**PF3D7_1242700 – 40S ribosomal protein S17, putative, Plasmodium falciparum**

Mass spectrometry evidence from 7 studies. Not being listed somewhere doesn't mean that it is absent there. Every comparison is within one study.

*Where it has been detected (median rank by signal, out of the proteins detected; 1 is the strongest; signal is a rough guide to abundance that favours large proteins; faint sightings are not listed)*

• cultured cells (Plasmodium falciparum with Homo sapiens) — rank 67 of 2500 (1 study)
• asexual blood stage (Plasmodium falciparum with Homo sapiens) — rank 110 of 5900 (1 study)
• cultured cells — rank 130 of 3800 (2 studies, 96 to 170)
• gametocytes — rank 160 of 4300 (1 study)
• stage V gametocytes — rank 360 of 2300 (1 study)

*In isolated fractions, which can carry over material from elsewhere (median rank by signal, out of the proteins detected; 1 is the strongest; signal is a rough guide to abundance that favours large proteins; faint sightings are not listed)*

• gametocytes, 35-45% sucrose fraction — rank 300 of 1700 (1 study)
• gametocytes, 45-60% sucrose fraction — rank 330 of 1700 (1 study)
• gametocytes, 25-35% sucrose fraction — rank 350 of 1600 (1 study)

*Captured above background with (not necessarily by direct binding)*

• GFP-trap pull-downs from nuclear extract of mixed-stage asexual Plasmodium falciparum 3D7 parasites | PHD2-GFP pull-down vs control beads | 2-fold (n=4)
• GFP-trap pull-downs from nuclear extract of mixed-stage asexual Plasmodium falciparum 3D7 parasites | PF3D7_0306100-GFP pull-down vs control beads | 2.3-fold (n=4)
• GFP-trap pull-downs from nuclear extract of mixed-stage asexual Plasmodium falciparum 3D7 parasites | PF3D7_1225200-GFP pull-down vs control beads | 2.2-fold (n=4)